## THTPA Thiamine-triphosphatase, Homo sapiens [Q9BU02]

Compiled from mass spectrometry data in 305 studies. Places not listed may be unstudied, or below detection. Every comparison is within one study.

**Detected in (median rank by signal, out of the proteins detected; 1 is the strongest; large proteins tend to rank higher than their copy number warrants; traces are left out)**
• cardiac organoids: rank 110 of 6600 (1 study)
• iPSC-derived neural stem cells (Homo sapiens with Dengue virus): rank 89 of 1500 (1 study)
• iPSC-derived neural stem cells (Homo sapiens with Zika virus): rank 91 of 1500 (1 study)
• iPSC-derived neural stem cells: rank 99 of 1500 (1 study)
• sperm: rank 1000 of 3300 (8 studies, middle half 930 to 1100)
• iPSC-derived midbrain progenitor cells: rank 1700 of 6700 (1 study)
• mobilized peripheral blood CD34+ cells: rank 2200 of 8300 (1 study)
• mammary xenograft tumor (Homo sapiens with Mus musculus): rank 2300 of 8100 (1 study)
• blastocyst: rank 2000 of 5800 (1 study)
• leukemic stem/progenitor cells: rank 2500 of 7800 (1 study)
• stem cell-derived islets: rank 2000 of 4700 (1 study)
• bronchoalveolar lavage fluid: rank 1300 of 1800 (1 study)
• jejunal enterocytes: rank 2400 of 6200 (1 study)
• skeletal muscle fibers: rank 1600 of 2800 (2 studies, 1600 to 1700)
• NCI-H2030 cells: rank 2500 of 6200 (1 study)
• LNCaP AI cells: rank 2600 of 6700 (1 study)
• medulla oblongata: rank 1700 of 2900 (1 study)
• VL-17A cells: rank 2500 of 6100 (1 study)
• PSN1 cells: rank 3100 of 8900 (1 study)
• IMR-90 cells: rank 2800 of 7500 (1 study)
• LNCaP cells: rank 2600 of 6400 (4 studies, 1300 to 3100)
• prostate tumor orthograft (Homo sapiens with Mus musculus): rank 1700 of 2700 (1 study)
• monocyte-derived macrophages: rank 2600 of 5800 (3 studies, 2100 to 3800)
• right atrium: rank 2400 of 5200 (2 studies, 2300 to 2600)
• heart left ventricle: rank 2800 of 6800 (2 studies, 2500 to 3000)
• kidney tubulointerstitium: rank 2800 of 6800 (1 study)
• white matter: rank 2100 of 3600 (1 study)
• peripheral blood mononuclear cells: rank 2800 of 6600 (1 study)
• 22Rv1 cells: rank 2600 of 6000 (3 studies, 2600 to 4100)
• dermal fibroblasts: rank 2500 of 5400 (4 studies, 1800 to 3000)
• jejunal enteroids: rank 2800 of 6700 (1 study)
• kidney: rank 2800 of 6400 (1 study)
• BT-474 cells: rank 3100 of 8000 (2 studies, 2000 to 4300)
• HEK293T cells (Homo sapiens with Severe acute respiratory syndrome coronavirus 2): rank 2500 of 5200 (1 study)
• OCI-AML2 cells: rank 2700 of 6100 (1 study)
• left atrium: rank 2600 of 5300 (1 study)
• substantia nigra: rank 2500 of 5000 (2 studies, 2400 to 2700)
• NCI-H929 cells: rank 3300 of 8500 (1 study)
• melanoma cells: rank 3100 of 7400 (1 study)
• cerebellum: rank 2000 of 3300 (1 study)
• medulloblastoma tumor: rank 3300 of 8300 (1 study)
• A375 cells: rank 2900 of 6200 (7 studies, 1900 to 6100)
• SD-1 cells: rank 2800 of 5700 (1 study)
• EOL-1 cells: rank 2800 of 5900 (1 study)
• motor cortex: rank 2000 of 3000 (1 study)
• interventricular septum: rank 2700 of 5400 (1 study)
• HEK293 Flp-In cells: rank 3400 of 8400 (1 study)
• Mast97 cells: rank 3400 of 8700 (1 study)
• MAST109 cells: rank 3500 of 8700 (1 study)
• skeletal muscle: rank 2400 of 4200 (3 studies, 1200 to 2600)
• frontal cortex: rank 2500 of 4100 (3 studies, 2100 to 4000)
• articular chondrocytes: rank 3300 of 7200 (1 study)
• KCNR cells: rank 3600 of 8700 (1 study)
• glioblastoma: rank 3500 of 8300 (2 studies, 3400 to 3700)
• medulloblastoma: rank 3400 of 7700 (2 studies, 3200 to 3600)
• HEK293T cells: rank 3300 of 7200 (18 studies, middle half 3200 to 4200)
• pancreas: rank 3100 of 6200 (3 studies, 2400 to 3900)
• synovial fibroblasts: rank 3000 of 6000 (1 study)
• retinal pigment epithelium: rank 3300 of 7100 (1 study)
• ME-1 cells: rank 3000 of 5800 (1 study)
• bone marrow plasma cells: rank 2800 of 4900 (2 studies, 2800 to 2900)
• myocardium: rank 3100 of 6000 (1 study)
• left ventricle: rank 2900 of 5000 (3 studies, 2700 to 3600)
• peripheral blood AML blasts: rank 3000 of 5500 (1 study)
• renal proximal tubular epithelial cells: rank 3600 of 7500 (1 study)
• hTERT RPE-1 cells: rank 3600 of 7800 (2 studies, 3300 to 4000)
• kidney tubules: rank 2900 of 5000 (1 study)
• brain: rank 3000 of 5100 (3 studies, 2400 to 3500)
• cultured adipocytes: rank 3200 of 6000 (1 study)
• jejunal mucosa: rank 3300 of 6400 (1 study)
• brainstem: rank 2600 of 4000 (1 study)
• gingival fibroblasts (Homo sapiens with Human alphaherpesvirus 1): rank 3000 of 5200 (1 study)
• breast: rank 3600 of 7300 (1 study)
• microglia: rank 3600 of 7200 (1 study)
• BJ-5ta cells: rank 3400 of 6400 (1 study)
• TT cells: rank 3800 of 8100 (1 study)
• pericytes (Homo sapiens with Severe acute respiratory syndrome coronavirus 2): rank 3400 of 6500 (1 study)
• SaOS-2 cells: rank 3100 of 5400 (2 studies, 2200 to 4000)
• 1321N1 cells: rank 4400 of 11000 (1 study)
• KG-1a cells: rank 3300 of 6000 (1 study)
• prostate cancer cells: rank 4200 of 9600 (1 study)
• pancreatic neuroendocrine neoplasm: rank 3600 of 7000 (1 study)
• SIG-M5 cells: rank 3300 of 5800 (1 study)
• hippocampus: rank 3000 of 4700 (2 studies, 2800 to 3200)
• pericytes (Homo sapiens with Human immunodeficiency virus 1 with Severe acute respiratory syndrome coronavirus 2): rank 3500 of 6500 (1 study)
• renal proximal tubular epithelial cells (Homo sapiens with BK polyomavirus): rank 3800 of 7500 (1 study)
• breast tumor: rank 3300 of 5800 (2 studies, 2900 to 3700)
• KG-1 cells: rank 3400 of 6000 (1 study)
• OCI-AML3 cells: rank 3400 of 6000 (1 study)
• lentoid bodies: rank 4100 of 8700 (1 study)
• A549-hACE2 cells: rank 3600 of 6700 (1 study)
• A549-hACE2 cells (Homo sapiens with Severe acute respiratory syndrome coronavirus 2): rank 3600 of 6700 (1 study)
• liver: rank 3700 of 7000 (3 studies, 3600 to 4200)
• germinal vesicle oocytes: rank 3400 of 6000 (1 study)
• testis: rank 3400 of 5700 (1 study)
• SH-SY5Y cells: rank 4000 of 8100 (8 studies, middle half 3600 to 4800)
• iPSC-derived cardiomyocytes: rank 4700 of 11000 (1 study)
• pericytes: rank 3600 of 6500 (1 study)
• anterior lens capsule: rank 3300 of 5500 (1 study)
• JJN-3 cells: rank 4100 of 8400 (1 study)
• Merkel cell carcinoma xenograft tumor (Homo sapiens with Mus musculus): rank 4700 of 11000 (1 study)
• lymphoma cell lines: rank 4300 of 9100 (1 study)
• soleus muscle: rank 3100 of 4700 (2 studies, 2500 to 3700)
• cerebral cortex: rank 3400 of 5500 (2 studies, 3100 to 3700)
• neutrophils: rank 3200 of 5000 (1 study)
• dentate gyrus: rank 3200 of 4900 (1 study)
• ovarian tumor: rank 4100 of 8100 (2 studies, 4000 to 4200)
• HMC3 cells: rank 4100 of 8200 (1 study)
• QBI-293 cells: rank 3800 of 7000 (1 study)
• perirhinal cortex: rank 3200 of 4900 (1 study)
• CA1 region of hippocampus: rank 3400 of 5300 (1 study)
• HEK293 cells: rank 3900 of 7100 (23 studies, middle half 3600 to 4400)
• K562 cells: rank 4100 of 7800 (4 studies, 1800 to 5400)
• iPSC-derived dopaminergic neurons: rank 4400 of 8800 (1 study)
• pancreatic islets: rank 3900 of 6900 (1 study)
• neural progenitor cells: rank 3500 of 5700 (1 study)
• HT-1080 cells: rank 4200 of 8200 (3 studies, 3100 to 4800)
• 2-cell embryo: rank 3700 of 6100 (1 study)
• NCI-H1975 cells: rank 4200 of 7900 (1 study)
• A549 cells (Homo sapiens with Influenza A virus): rank 4000 of 7300 (2 studies, 3500 to 4600)
• MCF-7 cells: rank 4200 of 7700 (8 studies, middle half 3700 to 4700)
• ML-2 cells: rank 3600 of 5800 (1 study)
• bone marrow mesenchymal stromal cells: rank 3700 of 5800 (1 study)
• MM.1S cells: rank 4000 of 7000 (3 studies, 3100 to 5600)
• Flp-In 293 cells: rank 4200 of 7700 (1 study)
• CD34+ hematopoietic stem/progenitor cells: rank 4000 of 7000 (1 study)
• HFFF2 cells: rank 4000 of 6700 (1 study)
• DKFZ-BT40 cells: rank 3600 of 5600 (1 study)
• skin tumor: rank 3900 of 6500 (1 study)
• mesenchymal stem cells: rank 4200 of 7500 (1 study)
• PC-3 cells: rank 4200 of 7500 (5 studies, 3900 to 5700)
• RKO cells: rank 4200 of 7300 (3 studies, 3400 to 5000)
• prostate cancer organoids: rank 4100 of 7100 (1 study)
• SET-2 cells: rank 3800 of 5900 (1 study)
• SK-N-BE(2) cells: rank 4300 of 7600 (1 study)
• cultured breast cell line: rank 4100 of 6900 (1 study)
• SK-MEL-28 cells: rank 5200 of 11000 (1 study)
• cerebral organoids: rank 4100 of 6800 (2 studies, 3500 to 4800)
• liver metastasis: rank 4200 of 7000 (1 study)
• NB4 cells: rank 3900 of 6000 (1 study)
• OCI-Ly1 cells: rank 4500 of 7900 (1 study)
• choroid plexus organoids: rank 4000 of 6300 (1 study)
• A549 cells: rank 4500 of 7900 (11 studies, middle half 4100 to 4800)
• THP-1 cells: rank 4000 of 6100 (1 study)
• skin organoid epidermis: rank 4300 of 7100 (1 study)
• SUM159PT cells: rank 4100 of 6400 (1 study)
• DKFZ-BT66 cells: rank 3900 of 5700 (1 study)
• AML cells: rank 4000 of 6000 (1 study)
• MOLM-13 cells: rank 4500 of 7600 (2 studies, 3700 to 5400)
• Ramos cells: rank 4300 of 6700 (2 studies, 4000 to 4600)
• SK-MEL-147 cells: rank 4700 of 8000 (1 study)
• dermal microvascular endothelial cells: rank 4200 of 6500 (1 study)
• MDA-MB-468 cells: rank 5500 of 11000 (1 study)
• OPM-2 cells: rank 4700 of 8100 (1 study)
• colorectal tumor: rank 5300 of 10000 (1 study)
• LPS141 cells: rank 4800 of 8200 (1 study)
• head and neck squamous cell carcinoma tumor: rank 5100 of 9200 (1 study)
• HFFF-TERT fibroblasts: rank 4500 of 7000 (1 study)
• SK-MEL-2 cells: rank 4400 of 6600 (1 study)
• LS180 cells: rank 5600 of 11000 (1 study)
• iPSC-derived microglia: rank 4300 of 6500 (1 study)
• iPSC-derived astrocytes (Homo sapiens with JC polyomavirus): rank 4700 of 7600 (1 study)
• aortic endothelial cells: rank 5000 of 8600 (1 study)
• H441 cells: rank 4800 of 7700 (2 studies, 4700 to 4900)
• iPSC-derived retinal pigment epithelium: rank 4800 of 7600 (1 study)
• HCT116 cells: rank 5700 of 11000 (1 study)
• HFFF-TERT fibroblasts (Homo sapiens with Human betaherpesvirus 5): rank 4800 of 7800 (1 study)
• kidney cortex: rank 4300 of 6200 (1 study)
• HUVEC: rank 5200 of 8900 (2 studies, 4800 to 5600)
• BLM cells: rank 4800 of 7700 (1 study)
• HepG2 cells: rank 4900 of 8000 (6 studies, 2200 to 5300)
• exocrine pancreas: rank 4500 of 6700 (1 study)
• prefrontal cortex: rank 5100 of 8500 (1 study)
• NB1 cells: rank 5000 of 8300 (2 studies, 4000 to 6100)
• LX-2 cells: rank 4700 of 7300 (2 studies, 4300 to 5200)
• hESC-derived organoids: rank 4700 of 7200 (1 study)
• HFFF-TERT fibroblasts (Homo sapiens with Vaccinia virus): rank 4700 of 7200 (1 study)
• DAOY cells: rank 4700 of 7000 (1 study)
• induced pluripotent stem cells: rank 5200 of 8700 (2 studies, 4300 to 6200)
• Jurkat cells: rank 4900 of 7500 (5 studies, 3700 to 5400)
• TEX cells: rank 4600 of 6800 (1 study)
• foreskin fibroblasts: rank 4800 of 7200 (1 study)
• HT-29 cells: rank 5500 of 9400 (2 studies, 4600 to 6400)
• MD55A3 cells: rank 5000 of 7700 (1 study)
• U-87 MG cells: rank 4900 of 7400 (1 study)
• cardiac endothelial cells: rank 5200 of 8400 (1 study)
• SW1463 cells: rank 5300 of 8600 (1 study)
• MV4-11 cells: rank 4700 of 6700 (3 studies, 3300 to 5700)
• BT-549 cells: rank 4900 of 7200 (2 studies, 4800 to 4900)
• kidney endothelial cells: rank 5300 of 8500 (1 study)
• valve interstitial cells: rank 5000 of 7600 (1 study)
• BE(2)-C cells: rank 5000 of 7400 (1 study)
• COR-L24 cells: rank 5400 of 8500 (1 study)
• lung endothelial cells: rank 5400 of 8500 (1 study)
• LP-1 cells: rank 5300 of 8100 (1 study)
• iPSC-derived macrophages: rank 5600 of 9100 (1 study)
• U2OS cells: rank 5300 of 8100 (4 studies, 4300 to 5600)
• urothelial cells (Homo sapiens with BK polyomavirus): rank 5100 of 7500 (1 study)
• urothelial cells: rank 5100 of 7500 (1 study)
• endothelial colony forming cells: rank 5400 of 8300 (1 study)
• fibroblasts (Homo sapiens with Murine respirovirus): rank 5100 of 7300 (1 study)
• liver endothelial cells: rank 5500 of 8400 (1 study)
• SEM cells: rank 5400 of 8100 (1 study)
• NALM-6 cells: rank 5400 of 8100 (1 study)
• colon organoids: rank 5200 of 7500 (1 study)
• T-REx-293 cells: rank 5700 of 8900 (1 study)
• brain endothelial cells: rank 5500 of 8500 (1 study)
• Huh7 cells: rank 6000 of 9800 (3 studies, 5600 to 6500)
• D283 Med cells: rank 5900 of 9600 (1 study)
• PANC-1 cells: rank 5600 of 8500 (2 studies, 5600 to 5700)
• embryonic stem cells: rank 5900 of 9300 (2 studies, 5600 to 6200)
• NCI-H660 cells: rank 6000 of 9500 (1 study)
• kidney tubular epithelial cells: rank 5900 of 9200 (1 study)
• HaCaT cells: rank 5900 of 9000 (2 studies, 5500 to 6300)
• DLD-1 cells: rank 6300 of 9300 (2 studies, 6100 to 6400)
• embryoid bodies: rank 6200 of 9000 (1 study)

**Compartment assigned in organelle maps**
• cytosol: U2OS cells, HEK293 cells, SGBS adipocytes
• cytosol, including cytoskeleton: NCI-H322 cells

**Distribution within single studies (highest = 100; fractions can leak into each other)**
• haematopoietic and lymphoid cancer cell lines 100, prostate cancer cell lines 83, autonomic ganglia cancer cell lines 68, skin cancer cell lines 57, down to biliary tract cancer cell lines 24
• LCC2 cells 100, SK-BR-3 cells 97, MCF7 cells 65, BT-549 cells 62, down to HCC1569 cells 34
• HCC1937 cells 100, SUM185PE cells 83, BT-549 cells 79, MDA-MB-453 cells 72, down to HCC2157 cells 43
• OCI-AML2 cells 100, SD-1 cells 99, EOL-1 cells 94, THP-1 cells 93, down to HL-60 cells 41
• SK-MEL-3 cells 100, A375 cells 14, RPMI-7951 cells 7, G-361 cells 5, down to SH-4 cells 3
• MN-60 cells 100, COG-LL-356h cells 94, NALM-16 cells 88, Kasumi-2 cells 85, down to P12-ICHIKAWA cells 30
• TT cells 100, COR-L24 cells 42
• SK-N-AS cells 100, HEK293T cells 87, Jurkat cells 35, CAL-33 cells 30
• HLE cells 100, HLF cells 90, SNU-387 cells 78, PH5CH hepatocytes 78, down to SNU-182 cells 11
• NCI-H2030 cells 100, MCF7 cells 46, SK-MEL-2 cells 45, NCI-H1975 cells 42, down to A431 cells 9
• HLE cells 100, HLF cells 89, SNU-387 cells 78, PH5CH cells 78, down to PH5CH-LTm cells 5

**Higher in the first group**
• 22Rv1 prostate cancer cells vs benign RWPE-1 cells, both in MEM — human 22Rv1 prostate cancer cells vs human RWPE-1 benign prostate epithelial cells — 1.8× (n=3)
• vemurafenib (24 h) vs untreated — human A375 melanoma cells — 1.8× (n=3)
• SARS-CoV-2 infection (24 h) vs mock — human Calu-3 cells — 1.6× (n=3)
• 1000 U interferon-beta vs vehicle at time point 7 — primary human CD4 T cells — 1.6× (n=4)
• cortical organoids (IDMA medium) vs undifferentiated iPSCs — 10-week cortical organoids differentiated from human induced pluripotent stem cells vs human induced pluripotent stem cells (UCLiOO017-A-1 line) — 2× (n=3)
• cortical organoids (BrainPhys medium) vs undifferentiated iPSCs — 10-week cortical organoids differentiated from human induced pluripotent stem cells vs human induced pluripotent stem cells (UCLiOO017-A-1 line) — 2.7× (n=3)
• Torin vs DMSO — cultured human cells (FamC set) — 1.4× (n=4)
• IFNα2a vs untreated, in USP18 knockout — human HAP1 cells — quantified only in KO + IFN (n=3)
• Inflachromene (5 days) vs untreated — proliferative early-passage human IMR90 lung fibroblasts — 2.4× (n=3)
• serum starvation (0.01% FBS, 1 day) vs complete medium — proliferative early-passage human IMR90 lung fibroblasts — 1.8× (n=3)
• day 4 vs day 0 of neuronal differentiation — H9 human embryonic stem cells differentiating into induced neurons by NGN2 induction — 1.4× (n=2)
• day 6 vs day 0 of neuronal differentiation — H9 human embryonic stem cells differentiating into induced neurons by NGN2 induction — 1.5× (n=2)
• day 8 vs day 0 of neuronal differentiation — H9 human embryonic stem cells differentiating into induced neurons by NGN2 induction — 1.9× (n=2)
• day 10 vs day 0 of neuronal differentiation — H9 human embryonic stem cells differentiating into induced neurons by NGN2 induction — 1.7× (n=2)
• day 12 vs day 0 of neuronal differentiation — H9 human embryonic stem cells differentiating into induced neurons by NGN2 induction — 1.5× (n=2)
• day 60 vs day 5 of maturation, wild type — human iPSC-derived cardiomyocytes — quantified only in WT day 60 flat (n=3)
• HSV-1 (MOI 1, 5 days) vs mock infection — human iPSC-derived (KOLF2.1J) neurons differentiated for 21 days — 1.7× (n=3)
• CTL019 CAR-T cells (3 days) vs no CAR-T cells, non-targeting control — human JeKo-1 mantle cell lymphoma cells with CRISPR activation — 1.8× (n=3)
• chronic BRAF-inhibitor resistant vs parental, both DMSO-treated — human K029A melanoma cells — 3.4× (n=3)
• imatinib-resistant ImR vs parental K562, both drug-free — human K562 chronic myeloid leukemia cells and their imatinib-resistant derivative ImR — 1.8× (n=4)
• differentiation day 3 (72 h) vs proliferating myoblasts (day -1) — immortalized human KM155C25 skeletal muscle satellite cells — 1.3× (n=3)
• differentiation day 4 (96 h) vs proliferating myoblasts (day -1) — immortalized human KM155C25 skeletal muscle satellite cells — 1.3× (n=3)
• LNCaP prostate cancer cells vs benign RWPE-1 cells, both in MEM — human LNCaP prostate cancer cells vs human RWPE-1 benign prostate epithelial cells — 4.8× (n=3)
• tamoxifen-resistant (TAMR) cells with 4-hydroxytamoxifen vs parental cells in normal medium — human MCF7 breast cancer cells — 1.6× (n=3)
• formalin-fixed paraffin-embedded vs fresh frozen preservation — WHO grade I meningioma tumour tissue from patients — 1.8× (n=8)
• YKL-06-102 (24 h) vs DMSO — human MM.1S multiple myeloma cells — 1.4× (n=2)
• IGF1 supplementation vs none, day 5 of differentiation — primary human myotubes differentiated in culture from skeletal muscle myoblasts in serum-free medium — 2.6× (n=4)
• IGF1 supplementation vs none, day 10 of differentiation — primary human myotubes differentiated in culture from skeletal muscle myoblasts in serum-free medium — 2.4× (n=4)
• RMC-7977 (168 h) vs DMSO — human PANC-1 pancreatic cancer cells — 1.9× (n=3)
• day 3 vs day 0 of neuronal induction, 2D culture — human ReNcell neural stem cells differentiated into neurons — 1.6× (n=2)
• day 8 vs day 0 of neuronal induction, 2D culture — human ReNcell neural stem cells differentiated into neurons — 2.1× (n=2)
• day 18 vs day 0 of neuronal induction, 2D culture — human ReNcell neural stem cells differentiated into neurons — 1.8× (n=2)
• 10 µM TBBPS vs DMSO (8 days) — in vitro differentiated human SGBS adipocytes — 1.6× (n=4)
• FT671 vs DMSO, undifferentiated — human SH-SY5Y neuroblastoma cells — 1.9× (n=3)
• differentiation for 10 days vs undifferentiated, wild type — human SH-SY5Y neuroblastoma cells — 1.5× (n=3)
• early-onset Alzheimer's disease vs age-matched cognitively unimpaired younger controls — post-mortem middle temporal lobe grey matter from human donors — 2.6× (n=11)
• temozolomide for 13 days vs untreated — human U251 glioblastoma cells under continuous temozolomide treatment — 1.5× (n=5)
• etoposide-resistant WERI-ETOR vs parental WERI-RB1 — human WERI-RB1 retinoblastoma cells — 2.1× (n=5)

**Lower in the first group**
• CR-1-31-B (10 nM, 36 h) vs DMSO — human A375 melanoma cells — quantified only in A375 DMSO (n=4)
• triple-negative breast tumor vs matched adjacent non-tumor tissue — surgically resected breast tissue from patients with triple-negative breast cancer — 1.7× (n=9)
• Torin plus ATR inhibitor vs Torin alone — cultured human cells (FamC set) — 1.3× (n=4)
• COX6B1 knockout vs wild type — human HEK293 cells — 1.6× (n=3)
• chronic heat stress 39 °C for 1 day vs 37 °C, wild type — human HEK293T cells — 1.5× (n=3)
• MG132 vs DMSO in complete medium — human HEK293T cells — 1.7× (n=4)
• MG132 vs DMSO in cysteine-free medium — human HEK293T cells — 1.9× (n=4)
• iPSC 201B7 vs parental dermal fibroblasts — human induced pluripotent stem cells 201B7 vs human dermal fibroblasts HDF1388 in culture — 3.7× (n=3)
• day 21 of neuronal differentiation vs undifferentiated iPSCs — human KOLF2.1J iPSCs differentiated into neurons in culture — 1.6× (n=5)
• PUM2 siRNA vs non-targeting siRNA — human KGN granulosa tumor cells — 1.5× (n=3)
• doxycycline-induced expanded PABPN1 (Ala16) vs vehicle — cytosolic fraction of human MB135 myoblasts with inducible PABPN1 Ala16 — 1.5× (n=3)
• signet ring carcinoma cells vs non-cancerous epithelial cells — laser-microdissected cells from formalin-fixed prostate tissue of a patient with signet ring cell carcinoma — 2.2× (n=3)
• palbociclib alone (enlarged) vs palbociclib plus Torin1 for 6 days — human RPE1 cells arrested in G1 with palbociclib — 1.4× (n=3)
• MVA infection (12 h) vs mock-infected (12 h) — PMA-differentiated human THP-1 macrophages — 1.3× (n=2)
• MVA infection with cytosine arabinoside (12 h) vs mock-infected (12 h) — PMA-differentiated human THP-1 macrophages — 1.3× (n=2)

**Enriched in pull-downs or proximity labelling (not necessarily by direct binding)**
• probe 5e (2 µM, 1 h) vs DMSO — probe-labelled proteins enriched by NeutrAvidin pull-down from human Jurkat cells — 8.7× (n=3)
• GFP-VPS4a pull-down vs GFP control pull-down — anti-GFP pull-downs from human U2OS cells — 6.8× (n=3)

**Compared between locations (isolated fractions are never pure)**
• nucleus vs cytosol, resting cells — Homo sapiens CD4+ T cells — 3.2× lower (n=3)
• membrane/organelle fraction vs cytosol, resting cells — Homo sapiens CD4+ T cells — 2.6× lower (n=3)
• cultured fibroblasts vs cultured keratinocytes — Homo sapiens — quantified only in fibroblasts (n=5)
• nuclear fraction vs cytoplasmic fraction — Homo sapiens HEK293F cells — quantified only in cytoplasm input (n=4)
• HepG2 cells vs PH5CH hepatocytes — Homo sapiens — 3.5× lower (n=3)
• hiPS cells vs HEK293 cells, both carrying inducible KRAB-dCas9 — Homo sapiens — 6.4× lower (n=3)
• fibroblast-like synoviocytes vs mesenchymal stromal cells — Homo sapiens — 1.8× higher (n=5)